Title: Tetrahydrothiophene 1-oxide

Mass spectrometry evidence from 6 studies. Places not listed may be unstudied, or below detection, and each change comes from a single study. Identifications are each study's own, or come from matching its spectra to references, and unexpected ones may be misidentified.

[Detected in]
  uterine fluid (Bos taurus); 1 study
  blood serum (Canis lupus familiaris); 1 study
  blood plasma (Homo sapiens); 1 study
  brain (Rattus norvegicus); 1 study
  flag leaf (Triticum aestivum); 1 study
  stromatolite mat (microbial community); 1 study